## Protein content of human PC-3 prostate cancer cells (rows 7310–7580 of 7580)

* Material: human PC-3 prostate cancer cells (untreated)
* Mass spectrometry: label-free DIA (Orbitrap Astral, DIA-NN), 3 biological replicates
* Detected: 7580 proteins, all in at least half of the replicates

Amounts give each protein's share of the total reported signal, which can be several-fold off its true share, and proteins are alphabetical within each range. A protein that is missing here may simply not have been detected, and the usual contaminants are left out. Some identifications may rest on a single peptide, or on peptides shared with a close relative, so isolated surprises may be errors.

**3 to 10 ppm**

* AASDH
* AFAP1L1
* ANKRD54
* B4E2V3 – non-specific serine/threonine protein kinase
* BARD1
* BBS4
* BMPR2
* CBFA2T2
* CCDC9
* CCNQ
* CD164
* CDC42EP3
* CENPH
* CFAP410
* CLIP4
* DACH1
* DROSHA
* DUS4L
* E4F1
* ELF3
* ERICH1
* EYA4/EYA1
* FBXO9
* FBXW11
* FGD4
* FLRT2
* GSTM1/GSTM5/GSTM4
* HIVEP2
* INO80B
* IVNS1ABP
* KDM5B
* KLHDC10
* KLHL20
* KNL1
* KPTN
* LARP1B
* LIPT1
* LRP2
* LRRC1
* LTBP3
* MAPK12
* MICAL1
* MICAL2
* NPDC1
* PAPOLG
* PASK
* PBX2
* PHF1
* PHF2
* PHF20L1
* PJA2
* RAP1GAP
* RASAL2
* RCHY1
* RFX7
* RFXANK
* RNF4
* SERINC5
* SGK3
* SH3BP5
* SIK3
* SLC19A2
* SLC22A5
* SLITRK6
* SMIM13
* SNX30
* ST3GAL2
* STK35
* SUPT20H
* TAF1B
* TATDN2
* TMEM138
* TMOD2
* TOPBP1
* TRMT10A
* TRPT1
* UBXN8
* UFD1
* VCAN
* VKORC1L1
* ZBTB20
* ZBTB4
* ZFP62
* ZNF445
* ZNF646
* ZNF776

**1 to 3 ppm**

* ABHD14A
* ACADS
* ADGRA3
* ADIPOR1
* ADIPOR2
* ALG11
* AMIGO2
* ANG
* ANKRD26
* ANKRD39
* ANTKMT
* ARG2
* ARHGAP21
* ARHGAP31
* ASB1
* B4DUT2 – Protein KRI1 homolog
* B4GALT6
* BCL2L11
* BCL2L12
* BRIP1
* BRPF3
* C2CD5
* CA13
* CAPRIN2
* CCDC186
* CCDC82
* CCDC85A
* CCDC92
* CCDC9B
* CDC27
* CDCA7L
* CDK17
* CDR2
* CEP128
* CEP131
* CIR1
* CLCN6
* COQ10B
* CRACD
* CSAD
* CSMD1
* CSPP1
* CTSH
* CXCR4
* DCAF12
* DCAF4
* DDX11L8/DDX12P
* DDX5
* DEAF1
* DHRS2
* DIP2A/DIP2C
* DNA2
* DUSP22
* EDEM2
* EOLA1/EOLA2
* ESCO1
* ETFRF1
* FAHD2B
* FBH1
* FBRS
* FBXW9
* FERRY3
* FGD1
* FOXC1
* GABPB2
* GALK
* GALNT5
* GAPDHS
* GINM1
* GRHL2
* HNRNPA3
* ING1
* KDM8
* KIAA0825
* KIF20B
* KLHL11
* LOC122539214
* MAML1
* MAP2
* MAPDA
* MAST4
* MASTL
* MFSD3
* MTF1
* MUS81
* MYO9A
* N4BP2L2
* NAGS
* NAV2
* NCOA1
* NDFIP2
* NEK6
* NELL2
* NEXN
* NHSL1
* NTSR1
* ODF2
* OTUD3
* P4HB
* PAN3
* PAX9
* PEAK1
* PER1
* PHLDB3
* PLAAT3
* POLL
* POMT1
* PRADC1
* PRDM2
* PRG4
* PRICKLE3
* PRR14L
* PSEN2
* PSK-1
* PTPRT
* PXN
* RASA3
* RASSF3
* RASSF5
* RBM10
* RCAN3
* RNF11
* RUFY3
* RYR1
* S100A14
* SCYL3
* SECISBP2
* SENP6
* SIPA1L2
* SKI
* SLC16A7
* SLC29A2
* SLC29A3
* SLC35C2
* SLC41A3
* SMPD2
* SNAPC1
* SNX8
* SORCS1
* SOS2
* SS18L1
* STN1
* TAF3
* TBC1D1
* TEAD4
* THBS1
* TINF2
* TM4SF1
* TMCO6
* TMPO
* TNIP2
* TNRC6C
* TRIM28
* TRMT2B
* TRMT44
* TUBGCP5
* TULP3
* USP30
* VPS54
* WDR62
* WEE1
* ZBTB2
* ZBTB9
* ZC3H12C
* ZC3H3
* ZNF16/ZNF547/ZNF211/…
* ZNF417/ZNF587/ZNF776
* ZNF419
* ZNRF1

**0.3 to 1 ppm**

* ARHGAP10
* BTBD8
* FAM110B
* FER
* LAMA4
* LONRF3
* MBNL3
* PLEKHA7
* POMT2
* RBM33
* RGS12
* RNF121
* TMTC1
* ZNF595
* ZNF696
* ZNG1C/ZNG1A/ZNG1F/…